tup12 Transcriptional repressor tup12 in Schizosaccharomyces pombe

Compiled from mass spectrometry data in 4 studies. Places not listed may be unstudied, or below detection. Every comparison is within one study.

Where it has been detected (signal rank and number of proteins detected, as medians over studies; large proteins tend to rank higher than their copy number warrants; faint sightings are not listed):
- cultured cells; rank 1000 of 2400 (3 studies, 790 to 1100)

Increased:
- phosphate starvation for 12 h vs phosphate-replete medium — culture medium of Schizosaccharomyces pombe cells grown in defined synthetic medium for 12 h — 2.2× (n=3)

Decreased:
- thiamine (6 h, slp1 repression) vs 0 h — fission yeast p41-nmt1:slp1 cells grown in EMM — 1.7× (n=4)